Title: Protein changes from human iPSCs to neural progenitor cells [1-345 of 690]

Human induced pluripotent stem cells were differentiated into neural progenitor cells, and whole-cell proteomes from the two stages were compared by label-free mass spectrometry. Two lines from a Rett syndrome study are pooled within each stage. During neural induction, cells lose pluripotency factors and gain neural stem cell proteins.

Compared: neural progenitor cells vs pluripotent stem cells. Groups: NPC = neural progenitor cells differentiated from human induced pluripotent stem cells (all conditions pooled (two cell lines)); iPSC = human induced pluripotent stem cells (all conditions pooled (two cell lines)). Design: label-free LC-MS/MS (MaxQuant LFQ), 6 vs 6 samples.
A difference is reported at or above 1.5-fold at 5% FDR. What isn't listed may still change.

Of 2220 proteins compared, 339 were higher and 351 lower in “NPC” than in “iPSC”.

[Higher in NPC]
gene	protein	fold	consistent_replicates
FABP7	Fatty acid-binding protein, brain	530-fold	6/6
PNMA2	Paraneoplastic antigen Ma2	110-fold	6/6
VIM	Vimentin	73-fold	6/6
TAGLN3	Transgelin-3	66-fold	6/6
ANXA1	Annexin A1	63-fold	6/6
DPYSL5	Dihydropyrimidinase-related protein 5	62-fold	6/6
ABAT	4-aminobutyrate aminotransferase, mitochondrial	50-fold	6/6
INA	Alpha-internexin	40-fold	6/6
DPYSL4	Dihydropyrimidinase-related protein 4	32-fold	6/6
MAP2	Microtubule-associated protein 2	25-fold	6/6
COTL1	Coactosin-like protein	18-fold	6/6
CAMK2D	Calcium/calmodulin-dependent protein kinase type II subunit delta	17-fold	6/6
TUBA1A/TUBA3E	Tubulin alpha-1A chain	16-fold	6/6
PEA15	Astrocytic phosphoprotein PEA-15	14-fold	6/6
HMGA2	High mobility group protein HMGI-C	13-fold	6/6
HP1BP3	Heterochromatin protein 1-binding protein 3	13-fold	6/6
RUFY3	Protein RUFY3	13-fold	6/6
NOVA1	RNA-binding protein Nova-1	13-fold	6/6
NES	Nestin	12-fold	6/6
GAP43	Neuromodulin	11-fold	6/6
RBP1	Retinol-binding protein 1	10-fold	6/6
GSTM3	Glutathione S-transferase Mu 3	9.9-fold	6/6
DCX	Neuronal migration protein doublecortin	9.8-fold	5/6
CA2	Carbonic anhydrase 2	9.1-fold	6/6
PLEC	Plectin	9-fold	6/6
CAPN2	Calpain-2 catalytic subunit	8.9-fold	5/5
MACROH2A1	Core histone macro-H2A.1	8.9-fold	6/6
DDAH2	Putative hydrolase DDAH2	7.9-fold	6/6
TMSB10	Thymosin beta-10	7.7-fold	6/6
TMSB15B/TMSB15A	Thymosin beta-15B	7.3-fold	5/5
ABHD10	Palmitoyl-protein thioesterase ABHD10, mitochondrial	7.3-fold	6/6
CKB	Creatine kinase B-type	7.3-fold	6/6
SRGAP3	SLIT-ROBO Rho GTPase-activating protein 3	7.1-fold	6/6
TMSB4X	Thymosin beta-4	7-fold	6/6
P4HA1	Prolyl 4-hydroxylase subunit alpha-1	6.8-fold	6/6
UTRN	Utrophin	6.6-fold	3/3
GNS	N-acetylglucosamine-6-sulfatase	6.5-fold	6/6
H1-10	Histone H1.10	6.4-fold	6/6
QKI	KH domain-containing RNA-binding protein QKI	6.3-fold	6/6
PHPT1	14 kDa phosphohistidine phosphatase	6.1-fold	6/6
FLNC	Filamin-C	6-fold	6/6
KLC1	Kinesin light chain 1	6-fold	6/6
MAP1LC3B/MAP1LC3B2	Microtubule-associated protein 1 light chain 3 beta	5.9-fold	6/6
MYEF2	Myelin expression factor 2	5.7-fold	6/6
HAGH	Hydroxyacylglutathione hydrolase, mitochondrial	5.7-fold	6/6
PTMS	Parathymosin	5.6-fold	6/6
KIF5B	Kinesin-1 heavy chain	5.6-fold	6/6
FAU	Ubiquitin-like FUBI-ribosomal protein eS30 fusion protein	5.6-fold	6/6
MAP1B	Microtubule-associated protein 1B	5.6-fold	6/6
CIRBP	Cold-inducible RNA-binding protein	5.6-fold	6/6
CFL2	Cofilin-2	5.3-fold	6/6
MACROH2A2	Core histone macro-H2A.2	5.3-fold	6/6
PALLD	Palladin	5-fold	6/6
PFN2	Profilin-2	5-fold	6/6
DCLK1	Serine/threonine-protein kinase DCLK1	4.9-fold	6/6
PCBD1	Pterin-4-alpha-carbinolamine dehydratase	4.9-fold	4/4
MARCKS	Myristoylated alanine-rich C-kinase substrate	4.9-fold	6/6
AK1	Adenylate kinase isoenzyme 1	4.9-fold	6/6
KPNA1	Importin subunit alpha-5	4.8-fold	5/5
COL14A1	Collagen alpha-1(XIV) chain	4.8-fold	6/6
VGF	Neurosecretory protein VGF	4.8-fold	6/6
TWF1	Twinfilin-1	4.7-fold	6/6
TUBB3	Tubulin beta-3 chain	4.7-fold	6/6
MSI1	RNA-binding protein Musashi homolog 1	4.7-fold	6/6
RALY	RNA-binding protein Raly	4.6-fold	6/6
FLOT1	Flotillin-1	4.6-fold	6/6
SMARCC2	SWI/SNF complex subunit SMARCC2	4.5-fold	6/6
CPS1	Carbamoyl-phosphate synthase [ammonia], mitochondrial	4.4-fold	4/4
IDH2	Isocitrate dehydrogenase [NADP], mitochondrial	4.4-fold	6/6
ZNF765	Zinc finger protein 765	4.4-fold	6/6
PFDN5	Prefoldin subunit 5	4.4-fold	6/6
MEST	Mesoderm-specific transcript homolog protein	4.4-fold	5/6
PAK2	Serine/threonine-protein kinase PAK 2	4.3-fold	6/6
H3C15	Histone H3.2	4.3-fold	6/6
ZNF512	Zinc finger protein 512	4.3-fold	4/4
PFDN1	Prefoldin subunit 1	4.3-fold	6/6
DDAH1	N(G),N(G)-dimethylarginine dimethylaminohydrolase 1	4.2-fold	6/6
DCTN3	Dynactin subunit 3	4.2-fold	6/6
TUBB2A	Tubulin beta-2A chain	4.2-fold	6/6
AK3	GTP:AMP phosphotransferase AK3, mitochondrial	4.1-fold	6/6
H1-3	Histone H1.3	4.1-fold	6/6
CMPK1	UMP-CMP kinase	4.1-fold	6/6
PRKAR2B	cAMP-dependent protein kinase type II-beta regulatory subunit	4.1-fold	6/6
SEPTIN11	Septin-11	4-fold	6/6
SCRN1	Secernin-1	4-fold	6/6
MANF	Mesencephalic astrocyte-derived neurotrophic factor	3.9-fold	6/6
SPARC	SPARC	3.8-fold	6/6
GSN	Gelsolin	3.8-fold	6/6
HPCAL1	Hippocalcin-like protein 1	3.8-fold	3/3
DYNC1LI2	Cytoplasmic dynein 1 light intermediate chain 2	3.7-fold	6/6
CNN3	Calponin-3	3.7-fold	6/6
ACAT2	Acetyl-CoA acetyltransferase, cytosolic	3.7-fold	6/6
ALDH5A1	Succinate-semialdehyde dehydrogenase, mitochondrial	3.7-fold	4/4
CDK6	Cyclin-dependent kinase 6	3.7-fold	5/5
DCTN1	Dynactin subunit 1	3.6-fold	6/6
SCOC	Short coiled-coil protein	3.6-fold	6/6
RCN1	Reticulocalbin-1	3.6-fold	6/6
DPYSL2	Dihydropyrimidinase-related protein 2	3.5-fold	6/6
CRMP1	Dihydropyrimidinase-related protein 1	3.5-fold	6/6
KTN1	Kinectin	3.5-fold	6/6
CTBP1	C-terminal-binding protein 1	3.4-fold	6/6
LZIC	Protein LZIC	3.3-fold	6/6
DCTN2	Dynactin subunit 2	3.3-fold	6/6
RRM2B	Ribonucleoside-diphosphate reductase subunit M2 B	3.3-fold	6/6
TP53BP1	TP53-binding protein 1	3.3-fold	6/6
MTCL3	Microtubule cross-linking factor 3	3.3-fold	5/5
ANP32E	Acidic leucine-rich nuclear phosphoprotein 32 family member E	3.3-fold	6/6
PLIN3	Perilipin-3	3.3-fold	6/6
DPY30	Protein dpy-30 homolog	3.3-fold	5/5
CUTA	Protein CutA	3.3-fold	6/6
ANXA2/ANXA2P2	Annexin A2	3.2-fold	6/6
RBM3	RNA-binding protein 3	3.2-fold	6/6
TYMS	Thymidylate synthase	3.2-fold	4/4
PPP1R12A	Protein phosphatase 1 regulatory subunit 12A	3.2-fold	6/6
IDI1	Isopentenyl-diphosphate Delta-isomerase 1	3.1-fold	6/6
RBM10	RNA-binding protein 10	3.1-fold	6/6
JPT1	Jupiter microtubule associated homolog 1	3.1-fold	5/6
RCN2	Reticulocalbin-2	3-fold	6/6
NOVA2	RNA-binding protein Nova-2	3-fold	6/6
NUCB2	Nucleobindin-2	3-fold	6/6
MAP7D1	MAP7 domain-containing protein 1	3-fold	6/6
TLN1	Talin-1	3-fold	6/6
SEC22B	Vesicle-trafficking protein SEC22b	3-fold	6/6
HNRNPUL2	Heterogeneous nuclear ribonucleoprotein U-like protein 2	3-fold	6/6
TUBG2/TUBG1	Tubulin gamma-2 chain	3-fold	3/3
CLIP2	CAP-Gly domain-containing linker protein 2	3-fold	6/6
H4C1	Histone H4	2.9-fold	6/6
COL6A1	Collagen alpha-1(VI) chain	2.9-fold	5/5
CENPV	Centromere protein V	2.9-fold	6/6
MYH10	Myosin-10	2.9-fold	6/6
VBP1	Prefoldin subunit 3	2.8-fold	6/6
PTBP2	Polypyrimidine tract-binding protein 2	2.8-fold	6/6
IGF2BP2	Insulin-like growth factor 2 mRNA-binding protein 2	2.8-fold	6/6
SRPRB	Signal recognition particle receptor subunit beta	2.8-fold	2/2
CORO1C	Coronin-1C	2.8-fold	6/6
MACF1	Microtubule-actin cross-linking factor 1, isoforms 1/2/3/4/5	2.8-fold	6/6
CTSB	Cathepsin B	2.8-fold	6/6
MAT2B	Methionine adenosyltransferase 2 subunit beta	2.7-fold	6/6
NEFM	Neurofilament medium polypeptide	2.7-fold	6/6
FKBP9	Peptidyl-prolyl cis-trans isomerase FKBP9	2.7-fold	6/6
CHAMP1	Chromosome alignment-maintaining phosphoprotein 1	2.7-fold	6/6
MTPN	Myotrophin	2.7-fold	6/6
CLIC1	Chloride intracellular channel protein 1	2.7-fold	6/6
PFDN2	Prefoldin subunit 2	2.6-fold	6/6
SCP2	Sterol carrier protein 2	2.6-fold	6/6
HDGFL2	Hepatoma-derived growth factor-related protein 2	2.6-fold	6/6
BCAT1	Branched-chain-amino-acid aminotransferase, cytosolic	2.6-fold	6/6
RDX	Radixin	2.6-fold	6/6
ATL1	Atlastin-1	2.6-fold	4/4

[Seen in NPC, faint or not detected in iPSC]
symbol	description	replicates_detected
PALM	Paralemmin-1	6/6
ACBD7	Acyl-CoA-binding domain-containing protein 7	5/6
NR2E1	Nuclear receptor subfamily 2 group E member 1	6/6
SEPTIN3	Neuronal-specific septin-3	6/6
SRR	Serine racemase	5/6
ATAT1	Alpha-tubulin N-acetyltransferase 1	6/6
SRC/YES1/FYN	Proto-oncogene tyrosine-protein kinase Src	5/6
CTNNA2	Catenin alpha-2	5/6
CRB2	Protein crumbs homolog 2	5/6
VPS37B	Vacuolar protein sorting-associated protein 37B	5/6
NEO1	Neogenin	5/6
CDC42EP4	Cdc42 effector protein 4	6/6
TTYH1	Protein tweety homolog 1	6/6
BAIAP2	BAR/IMD domain-containing adapter protein 2	6/6
PPP1R14C	Protein phosphatase 1 regulatory subunit 14C	5/6
ERC1	ELKS/Rab6-interacting/CAST family member 1	5/6
SCG2	Secretogranin-2	5/6
TOM1L2	TOM1-like protein 2	5/6
FARP1	FERM, ARHGEF and pleckstrin domain-containing protein 1	5/6
MEIS2	Homeobox protein Meis2	6/6
SCG3	Secretogranin-3	5/6

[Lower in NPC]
gene	name	fold	consistent_replicates
L1TD1	LINE-1 type transposase domain-containing protein 1	1300-fold	2/2
KRT8	Keratin, type II cytoskeletal 8	1200-fold	6/6
LIN28A	Protein lin-28 homolog A	210-fold	3/3
DNMT3B	DNA (cytosine-5)-methyltransferase 3B	210-fold	6/6
AASS	Alpha-aminoadipic semialdehyde synthase, mitochondrial	190-fold	6/6
KRT19	Keratin, type I cytoskeletal 19	170-fold	5/5
PLS3	Plastin-3	160-fold	6/6
KRT18	Keratin, type I cytoskeletal 18	150-fold	4/4
PCK2	Phosphoenolpyruvate carboxykinase [GTP], mitochondrial	41-fold	4/4
CAD	Multifunctional protein CAD	34-fold	6/6
UGP2	UTP--glucose-1-phosphate uridylyltransferase	28-fold	6/6
CLDN6	Claudin-6	28-fold	4/4
CRABP2	Cellular retinoic acid-binding protein 2	18-fold	5/5
MDN1	Midasin	18-fold	2/2
CBS	Cystathionine beta-synthase	17-fold	6/6
NLRP2/NLRP7	NACHT, LRR and PYD domains-containing protein 2	15-fold	2/2
CPVL	Probable serine carboxypeptidase CPVL	14-fold	3/3
HLA-A	HLA class I histocompatibility antigen, A alpha chain	12-fold	6/6
ECPAS	Proteasome adapter and scaffold protein ECM29	11-fold	6/6
ASS1	Argininosuccinate synthase	10-fold	4/4
BSG	Basigin	10-fold	6/6
LDHA	L-lactate dehydrogenase A chain	10-fold	6/6
CBR1	Carbonyl reductase [NADPH] 1	9.6-fold	3/3
APRT	Adenine phosphoribosyltransferase	9.6-fold	6/6
RRP12	RRP12-like protein	8.9-fold	5/5
LTA4H	Leukotriene A-4 hydrolase	7.9-fold	4/4
SLC16A1	Monocarboxylate transporter 1	7.1-fold	4/4
ASNS	Asparagine synthetase [glutamine-hydrolyzing]	6.7-fold	6/6
CTSC	Dipeptidyl peptidase 1	6.5-fold	3/3
PFKP	ATP-dependent 6-phosphofructokinase, platelet type	6-fold	6/6
SLC3A2	Amino acid transporter heavy chain SLC3A2	5.9-fold	6/6
HMGA1	High mobility group protein HMG-I/HMG-Y	5.9-fold	6/6
NLN	Neurolysin, mitochondrial	5.8-fold	6/6
MYBBP1A	Myb-binding protein 1A	5.5-fold	6/6
DKC1	H/ACA ribonucleoprotein complex subunit DKC1	5.5-fold	6/6
FLNB	Filamin-B	5.5-fold	6/6
GFPT1	Glutamine--fructose-6-phosphate aminotransferase [isomerizing] 1	5.4-fold	6/6
LPCAT1	Lysophosphatidylcholine acyltransferase 1	5.4-fold	5/5
CLIC4	Chloride intracellular channel protein 4	5.2-fold	6/6
OAT	Ornithine aminotransferase, mitochondrial	5.1-fold	6/6
PODXL	Podocalyxin	5.1-fold	6/6
HSPB1	Heat shock protein beta-1	5-fold	6/6
GEMIN5	Gem-associated protein 5	4.8-fold	6/6
MSH6	DNA mismatch repair protein Msh6	4.8-fold	6/6
SLC2A14/SLC2A3	Solute carrier family 2, facilitated glucose transporter member 14	4.7-fold	6/6
TARS1	Threonine--tRNA ligase 1, cytoplasmic	4.6-fold	6/6
KPNA2	Importin subunit alpha-1	4.6-fold	6/6
DDX18	ATP-dependent RNA helicase DDX18	4.6-fold	6/6
ATP1A1	Sodium/potassium-transporting ATPase subunit alpha-1	4.4-fold	6/6
PLCB3	1-phosphatidylinositol 4,5-bisphosphate phosphodiesterase beta-3	4.4-fold	4/4
WDR12	Ribosome biogenesis protein WDR12	4.4-fold	4/4
MCM5	DNA replication licensing factor MCM5	4.3-fold	6/6
APOE	Apolipoprotein E	4.3-fold	3/3
PGM1	Phosphoglucomutase-1	4.2-fold	5/5
MCM3	DNA replication licensing factor MCM3	4.2-fold	6/6
USP9X	Ubiquitin carboxyl-terminal hydrolase 9X	4.1-fold	6/6
CEBPZ	CCAAT/enhancer-binding protein zeta	4-fold	3/3
PDLIM1	PDZ and LIM domain protein 1	3.9-fold	6/6
COX6C	Cytochrome c oxidase subunit 6C	3.9-fold	5/5
ANXA3	Annexin A3	3.8-fold	4/4
DAZAP1	DAZ-associated protein 1	3.8-fold	6/6
DRG1	Developmentally-regulated GTP-binding protein 1	3.8-fold	6/6
MARS1	Methionine--tRNA ligase, cytoplasmic	3.7-fold	6/6
POLD1	DNA polymerase delta catalytic subunit	3.6-fold	6/6
PYGL	Glycogen phosphorylase, liver form	3.6-fold	5/5
MT-CO2	Cytochrome c oxidase subunit 2	3.6-fold	6/6
NAT10	RNA cytidine acetyltransferase	3.5-fold	5/5
NUP93	Nuclear pore complex protein Nup93	3.5-fold	6/6
ADSS2	Adenylosuccinate synthetase isozyme 2	3.5-fold	6/6
ABCE1	ATP-binding cassette sub-family E member 1	3.4-fold	6/6
FARSB	Phenylalanine--tRNA ligase beta subunit	3.4-fold	6/6
NOP16	Nucleolar protein 16	3.4-fold	6/6
ATP1A3	Sodium/potassium-transporting ATPase subunit alpha-3	3.4-fold	6/6
NHERF1	Na(+)/H(+) exchange regulatory cofactor NHE-RF1	3.3-fold	6/6
CYCS	Cytochrome c	3.2-fold	6/6
CTH	Cystathionine gamma-lyase	3.2-fold	4/4
EIF3L	Eukaryotic translation initiation factor 3 subunit L	3.2-fold	6/6
AGL	Glycogen debranching enzyme	3.2-fold	2/2
TIMM8B	Mitochondrial import inner membrane translocase subunit Tim8 B	3.2-fold	5/5
PDCD11	Protein RRP5 homolog	3.2-fold	3/3
AARS1	Alanine--tRNA ligase, cytoplasmic	3.2-fold	6/6
IPO4	Importin-4	3.1-fold	6/6
ASMTL	Probable bifunctional dTTP/UTP pyrophosphatase/methyltransferase protein	3.1-fold	3/3
PSAT1	Phosphoserine aminotransferase	3.1-fold	6/6
PHGDH	D-3-phosphoglycerate dehydrogenase	3.1-fold	6/6
MTREX	Exosome RNA helicase MTR4	3.1-fold	6/6
RPL26/RPL26L1	Large ribosomal subunit protein uL24	3.1-fold	6/6
IARS1	Isoleucine--tRNA ligase, cytoplasmic	3.1-fold	6/6
SEPHS1	Selenide, water dikinase 1	3.1-fold	6/6
RCC2	Protein RCC2	3.1-fold	6/6
EBP	3-beta-hydroxysteroid-Delta(8),Delta(7)-isomerase	3-fold	5/5
DDX21	Nucleolar RNA helicase 2	3-fold	6/6
ZMYM2	Zinc finger MYM-type protein 2	3-fold	3/3
ACSL3	Fatty acid CoA ligase Acsl3	3-fold	6/6
MCM6	DNA replication licensing factor MCM6	3-fold	6/6
LRPPRC	Leucine-rich PPR motif-containing protein, mitochondrial	3-fold	6/6
VAT1	Synaptic vesicle membrane protein VAT-1 homolog	2.9-fold	6/6
ADSL	Adenylosuccinate lyase	2.9-fold	6/6
REXO2	Oligoribonuclease, mitochondrial	2.9-fold	5/5
NDUFA4	Cytochrome c oxidase subunit NDUFA4	2.9-fold	6/6
TOP2A	DNA topoisomerase 2-alpha	2.9-fold	6/6
NAA15	N-alpha-acetyltransferase 15, NatA auxiliary subunit	2.9-fold	6/6
KIF2C	Kinesin-like protein KIF2C	2.9-fold	4/4
CGNL1	Cingulin-like protein 1	2.9-fold	2/2
RRBP1	Ribosome-binding protein 1	2.9-fold	6/6
DPYSL3	Dihydropyrimidinase-related protein 3	2.8-fold	6/6
NOC2L	Nucleolar complex protein 2 homolog	2.8-fold	5/5
TBCE	Tubulin-specific chaperone E	2.8-fold	6/6
SLC1A5	Neutral amino acid transporter B(0)	2.8-fold	3/3
BUB1B	Mitotic checkpoint serine/threonine-protein kinase BUB1 beta	2.8-fold	2/2
MTHFD1	C-1-tetrahydrofolate synthase, cytoplasmic	2.8-fold	6/6
PFAS	Phosphoribosylformylglycinamidine synthase	2.8-fold	6/6
CARS1	Cysteine--tRNA ligase, cytoplasmic	2.7-fold	5/5
UCHL1	Ubiquitin carboxyl-terminal hydrolase isozyme L1	2.7-fold	6/6
ALDH1B1	Aldehyde dehydrogenase X, mitochondrial	2.7-fold	6/6
LRBA	Lipopolysaccharide-responsive and beige-like anchor protein	2.7-fold	2/2
TPP2	Tripeptidyl-peptidase 2	2.7-fold	5/5
TIMM50	Mitochondrial import inner membrane translocase subunit TIM50	2.7-fold	4/4
DHX36	ATP-dependent DNA/RNA helicase DHX36	2.7-fold	4/4
NSUN2	RNA cytosine C(5)-methyltransferase NSUN2	2.7-fold	6/6
STK26/STK25	Serine/threonine-protein kinase 26	2.7-fold	6/6
MSH2	DNA mismatch repair protein Msh2	2.7-fold	6/6
PRDX1	Peroxiredoxin-1	2.7-fold	6/6
ATIC	Bifunctional purine biosynthesis protein ATIC	2.7-fold	6/6
RSL1D1	Ribosomal L1 domain-containing protein 1	2.7-fold	6/6
NBEA	Neurobeachin	2.7-fold	3/3
HELLS	Lymphoid-specific helicase	2.7-fold	2/2
NAMPT	Nicotinamide phosphoribosyltransferase	2.7-fold	5/5
RPA3	Replication protein A 14 kDa subunit	2.7-fold	5/6
PRPS1	Ribose-phosphate pyrophosphokinase 1	2.6-fold	6/6
GLMN	Glomulin	2.6-fold	3/3
ACACA	Acetyl-CoA carboxylase 1	2.6-fold	6/6
CNOT1	CCR4-NOT transcription complex subunit 1	2.6-fold	4/4
CTPS2	CTP synthase 2	2.6-fold	5/5
TFRC	Transferrin receptor protein 1	2.6-fold	6/6
HK1	Hexokinase-1	2.6-fold	6/6
GARS1	Glycine--tRNA ligase	2.6-fold	6/6
RPL18	Large ribosomal subunit protein eL18	2.6-fold	6/6
MCM4	DNA replication licensing factor MCM4	2.6-fold	6/6
HEATR1	HEAT repeat-containing protein 1	2.6-fold	3/3
LARS1	Leucine--tRNA ligase, cytoplasmic	2.6-fold	6/6
UTP6	U3 small nucleolar RNA-associated protein 6 homolog	2.6-fold	3/3
VASP	Vasodilator-stimulated phosphoprotein	2.6-fold	6/6
SLC25A13	Electrogenic aspartate/glutamate antiporter SLC25A13, mitochondrial	2.5-fold	5/5
VCL	Vinculin	2.5-fold	6/6
RARS1	Arginine--tRNA ligase, cytoplasmic	2.5-fold	6/6
DARS1	Aspartate--tRNA ligase, cytoplasmic	2.5-fold	6/6
GNL3	Guanine nucleotide-binding protein-like 3	2.5-fold	6/6

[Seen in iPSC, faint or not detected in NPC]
gene_name	protein	replicates_detected
CYP2S1	Cytochrome P450 2S1	6/6
ALPL	Alkaline phosphatase, tissue-nonspecific isozyme	6/6
SALL4	Sal-like protein 4	6/6
TUBA4A	Tubulin alpha-4A chain	6/6
SLC7A3	Cationic amino acid transporter 3	6/6
TUBA1C	Tubulin alpha-1C chain	6/6
VSNL1	Visinin-like protein 1	6/6
FBXO2	F-box only protein 2	6/6
CD9	CD9 antigen	5/6
ITPK1	Inositol-tetrakisphosphate 1-kinase	6/6
H1-0	Histone H1.0	6/6
ZC3HAV1	Zinc finger CCCH-type antiviral protein 1	6/6
RBPMS2	RNA-binding protein with multiple splicing 2	6/6
ADRM1	Proteasomal ubiquitin receptor ADRM1	6/6
GMDS	GDP-mannose 4,6 dehydratase	6/6
HECTD1	E3 ubiquitin-protein ligase HECTD1	6/6
ARAP1	Arf-GAP with Rho-GAP domain, ANK repeat and PH domain-containing protein 1	6/6
ZNF483	Zinc finger protein 483	5/6
TMX2	Thioredoxin-related transmembrane protein 2	5/6
RAB3B	Ras-related protein Rab-3B	6/6
ORC3	Origin recognition complex subunit 3	5/6
WDR75	WD repeat-containing protein 75	5/6
DNAJC2	DnaJ homolog subfamily C member 2	6/6
TKFC	Triokinase/FMN cyclase	6/6
HPDL	4-hydroxyphenylpyruvate dioxygenase-like protein	6/6
PPOX	Protoporphyrinogen oxidase	6/6
RNASET2	Ribonuclease T2	6/6

Proteins typical of pluripotent cells fall sharply or are not detected in progenitors: LIN28A, L1TD1, DNMT3B, SALL4, alkaline phosphatase and claudin-6. Neural progenitor and radial glia markers rise, including FABP7, nestin, vimentin, Musashi-1 and NR2E1 (TLX). Early neuronal proteins such as doublecortin and MAP2 also rise, so the progenitor cultures likely already contain some committed neuronal cells. The six replicates per stage come from only two cell lines, so they are repeat cultures rather than independent individuals.